== Extracellular matrix protein 1 (ECM1), Felis catus ==

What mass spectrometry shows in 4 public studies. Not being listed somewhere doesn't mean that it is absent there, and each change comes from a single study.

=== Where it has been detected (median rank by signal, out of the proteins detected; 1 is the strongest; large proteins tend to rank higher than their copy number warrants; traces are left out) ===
- blood serum  #74 of 860 (2 studies, 67 to 82)
- connective tissue  #140 of 1800 (1 study)
- skeletal muscle  #1400 of 2100 (1 study)
- renal cortex  #1700 of 2600 (1 study)